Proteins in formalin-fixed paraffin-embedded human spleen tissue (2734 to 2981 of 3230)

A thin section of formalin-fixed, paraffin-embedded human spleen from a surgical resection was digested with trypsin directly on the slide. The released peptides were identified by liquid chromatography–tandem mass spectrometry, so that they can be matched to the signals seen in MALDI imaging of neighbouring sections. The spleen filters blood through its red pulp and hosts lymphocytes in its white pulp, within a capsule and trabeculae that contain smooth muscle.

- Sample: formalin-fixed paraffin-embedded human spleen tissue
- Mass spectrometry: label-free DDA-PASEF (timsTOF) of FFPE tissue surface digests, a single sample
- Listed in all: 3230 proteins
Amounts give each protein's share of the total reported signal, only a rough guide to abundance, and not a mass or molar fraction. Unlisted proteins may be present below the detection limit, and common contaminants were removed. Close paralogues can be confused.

2734. AGAP2; 8.2 ppm
2735. POLR2M; 8.2 ppm
2736. GAPDHS; 8.2 ppm
2737. DDX19B; 8.1 ppm
2738. FGFR1OP2; 8.1 ppm
2739. VPS25; 8.1 ppm
2740. FUCA1; 8.1 ppm
2741. CMTR1; 8.1 ppm
2742. NUDCD3; 8.1 ppm
2743. COA6; 8 ppm
2744. CDC42EP3; 8 ppm
2745. SH3PXD2B; 8 ppm
2746. VPS26A; 8 ppm
2747. SCPEP1; 8 ppm
2748. NUDT5; 8 ppm
2749. STOML2; 8 ppm
2750. FAM114A2; 8 ppm
2751. ARSB; 8 ppm
2752. RTF2; 7.9 ppm
2753. IGKV2-40; 7.9 ppm
2754. IGKV2-28; 7.9 ppm
2755. IGKV2D-40; 7.9 ppm
2756. IGKV2D-28; 7.9 ppm
2757. HADH; 7.9 ppm
2758. HLA-F; 7.9 ppm
2759. ITCH; 7.9 ppm
2760. FTO; 7.9 ppm
2761. VPS72; 7.9 ppm
2762. SCYL2; 7.9 ppm
2763. DNPH1; 7.9 ppm
2764. CELF1; 7.9 ppm
2765. PTK7; 7.8 ppm
2766. RGL2; 7.8 ppm
2767. ASL; 7.8 ppm
2768. RPS6KA5; 7.8 ppm
2769. CENPV; 7.8 ppm
2770. ZPR1; 7.8 ppm
2771. HDAC7; 7.8 ppm
2772. TRIP12; 7.8 ppm
2773. CARM1; 7.7 ppm
2774. UBA3; 7.7 ppm
2775. PPP6R3; 7.7 ppm
2776. POLR1A; 7.7 ppm
2777. FAHD2A; 7.7 ppm
2778. IPO5; 7.7 ppm
2779. DERA; 7.6 ppm
2780. LAMA4; 7.6 ppm
2781. EIF2S1; 7.6 ppm
2782. ARNT; 7.6 ppm
2783. CDH13; 7.6 ppm
2784. FRMD4A; 7.5 ppm
2785. PAG1; 7.5 ppm
2786. PMVK; 7.5 ppm
2787. C11orf68; 7.5 ppm
2788. MINK1; 7.5 ppm
2789. STAG2; 7.5 ppm
2790. PPIE; 7.4 ppm
2791. HLA-G; 7.4 ppm
2792. RGCC; 7.4 ppm
2793. SFXN1; 7.4 ppm
2794. IMPDH1; 7.4 ppm
2795. EIF3L; 7.4 ppm
2796. WDR81; 7.4 ppm
2797. UBR4; 7.4 ppm
2798. UQCRQ; 7.4 ppm
2799. RPS19BP1; 7.3 ppm
2800. STAG1; 7.3 ppm
2801. LSM5; 7.3 ppm
2802. TTC38; 7.3 ppm
2803. ZW10; 7.3 ppm
2804. MTMR12; 7.2 ppm
2805. POP1; 7.2 ppm
2806. CARD11; 7.2 ppm
2807. OPA1; 7.2 ppm
2808. ZDHHC5; 7.2 ppm
2809. ALDH3A2; 7.2 ppm
2810. PITHD1; 7.2 ppm
2811. POSTN; 7.2 ppm
2812. SNX8; 7.2 ppm
2813. NUP93; 7.2 ppm
2814. NAT10; 7.1 ppm
2815. HERC4; 7.1 ppm
2816. ATP5PF; 7.1 ppm
2817. DENND4C; 7.1 ppm
2818. PGAM2; 7.1 ppm
2819. HPRT1; 7.1 ppm
2820. TBX21; 7.1 ppm
2821. PLD4; 7.1 ppm
2822. UBE2O; 7.1 ppm
2823. CTDSPL2; 7 ppm
2824. PBRM1; 7 ppm
2825. ZNF800; 7 ppm
2826. RGS3; 6.9 ppm
2827. MAP4K5; 6.9 ppm
2828. CCDC150; 6.9 ppm
2829. PUM1; 6.9 ppm
2830. PDXP; 6.9 ppm
2831. CLCN7; 6.9 ppm
2832. MARK3; 6.8 ppm
2833. BIRC6; 6.8 ppm
2834. TXN; 6.8 ppm
2835. NBEAL2; 6.8 ppm
2836. ZEB2; 6.8 ppm
2837. NME1; 6.7 ppm
2838. ALDH6A1; 6.7 ppm
2839. PURB; 6.7 ppm
2840. PRKAB1; 6.7 ppm
2841. EMC3; 6.7 ppm
2842. RNF169; 6.7 ppm
2843. CETN2; 6.7 ppm
2844. NCF2; 6.6 ppm
2845. NOC3L; 6.6 ppm
2846. HMGCS1; 6.6 ppm
2847. SERPIND1; 6.6 ppm
2848. MYH14; 6.6 ppm
2849. WDR46; 6.6 ppm
2850. MEPCE; 6.5 ppm
2851. SLC29A3; 6.5 ppm
2852. S100A16; 6.5 ppm
2853. HECTD3; 6.5 ppm
2854. SEL1L; 6.5 ppm
2855. DLG1; 6.5 ppm
2856. MIER1; 6.5 ppm
2857. STX8; 6.5 ppm
2858. ARFGAP1; 6.5 ppm
2859. MYH1; 6.5 ppm
2860. SLC4A2; 6.5 ppm
2861. BLOC1S2; 6.5 ppm
2862. MYH8; 6.5 ppm
2863. MYH3; 6.5 ppm
2864. MYH4; 6.5 ppm
2865. ENGASE; 6.5 ppm
2866. PDXDC1; 6.4 ppm
2867. LEO1; 6.4 ppm
2868. ZFP91; 6.4 ppm
2869. ACADVL; 6.4 ppm
2870. EBAG9; 6.4 ppm
2871. PTGR1; 6.4 ppm
2872. LAGE3; 6.3 ppm
2873. NPTN; 6.3 ppm
2874. CPQ; 6.3 ppm
2875. TBC1D15; 6.3 ppm
2876. IGF2BP2; 6.3 ppm
2877. PHGDH; 6.3 ppm
2878. MON2; 6.2 ppm
2879. MYO1B; 6.2 ppm
2880. ANO6; 6.2 ppm
2881. IRGQ; 6.2 ppm
2882. EIF4ENIF1; 6.2 ppm
2883. SEC23A; 6.2 ppm
2884. BRD2; 6.2 ppm
2885. TBCE; 6.2 ppm
2886. CYFIP2; 6.2 ppm
2887. DNAJB4; 6.2 ppm
2888. PREB; 6.2 ppm
2889. PRDX4; 6.2 ppm
2890. DSTN; 6.2 ppm
2891. HELZ2; 6.1 ppm
2892. SEC61B; 6.1 ppm
2893. H2AC20; 6 ppm
2894. KIF21A; 6 ppm
2895. CCDC43; 6 ppm
2896. NAPG; 6 ppm
2897. TBL1XR1; 6 ppm
2898. URI1; 6 ppm
2899. TOMM70; 6 ppm
2900. MED8; 5.9 ppm
2901. WDFY4; 5.9 ppm
2902. AGT; 5.9 ppm
2903. PFKM; 5.9 ppm
2904. IRAG1; 5.9 ppm
2905. HIP1R; 5.9 ppm
2906. GBF1; 5.9 ppm
2907. AEBP1; 5.8 ppm
2908. RIPK1; 5.8 ppm
2909. POLB; 5.8 ppm
2910. APOD; 5.8 ppm
2911. NENF; 5.8 ppm
2912. BPTF; 5.8 ppm
2913. ETF1; 5.8 ppm
2914. LGALS1; 5.8 ppm
2915. PPP1R14B; 5.7 ppm
2916. LRRC57; 5.7 ppm
2917. CSDE1; 5.7 ppm
2918. CD36; 5.7 ppm
2919. GOLGA5; 5.7 ppm
2920. TMEM263; 5.7 ppm
2921. POGLUT1; 5.7 ppm
2922. PARVB; 5.7 ppm
2923. MAP4K1; 5.7 ppm
2924. NDUFA10; 5.6 ppm
2925. NRBP1; 5.6 ppm
2926. CWC27; 5.6 ppm
2927. SERPINB8; 5.6 ppm
2928. RRP8; 5.6 ppm
2929. TUBA8; 5.6 ppm
2930. MMRN2; 5.6 ppm
2931. THOP1; 5.6 ppm
2932. TLK2; 5.5 ppm
2933. OS9; 5.5 ppm
2934. CASP3; 5.5 ppm
2935. NOP9; 5.5 ppm
2936. SOD3; 5.5 ppm
2937. SCAF1; 5.5 ppm
2938. PRKAR2A; 5.5 ppm
2939. DNAJB2; 5.5 ppm
2940. COPB2; 5.5 ppm
2941. TRRAP; 5.5 ppm
2942. AATF; 5.4 ppm
2943. CRISP3; 5.4 ppm
2944. ADGB; 5.4 ppm
2945. BMS1; 5.4 ppm
2946. RBM6; 5.4 ppm
2947. UTP20; 5.4 ppm
2948. TMED7; 5.4 ppm
2949. IGHA2; 5.4 ppm
2950. TRMT6; 5.4 ppm
2951. ERLIN1; 5.4 ppm
2952. RBM4B; 5.3 ppm
2953. PBX1; 5.3 ppm
2954. C2orf49; 5.3 ppm
2955. PLG; 5.3 ppm
2956. GOLGA2; 5.3 ppm
2957. CNOT9; 5.3 ppm
2958. PPP1R10; 5.3 ppm
2959. ARL3; 5.3 ppm
2960. COIL; 5.3 ppm
2961. VBP1; 5.3 ppm
2962. MKI67; 5.3 ppm
2963. NOP14; 5.2 ppm
2964. DNAJC2; 5.2 ppm
2965. C2; 5.2 ppm
2966. PPID; 5.2 ppm
2967. PRPH; 5.2 ppm
2968. DENND2A; 5.2 ppm
2969. SEC63; 5.1 ppm
2970. MFF; 5.1 ppm
2971. TASOR; 5.1 ppm
2972. TRAP1; 5.1 ppm
2973. TNRC6B; 5.1 ppm
2974. LDB3; 5.1 ppm
2975. THOC3; 5.1 ppm
2976. P0DOX3 (Immunoglobulin delta heavy chain); 5.1 ppm
2977. IGHD; 5.1 ppm
2978. NAAA; 5 ppm
2979. MRPL15; 5 ppm
2980. ARHGAP30; 5 ppm
2981. CEMIP2; 4.9 ppm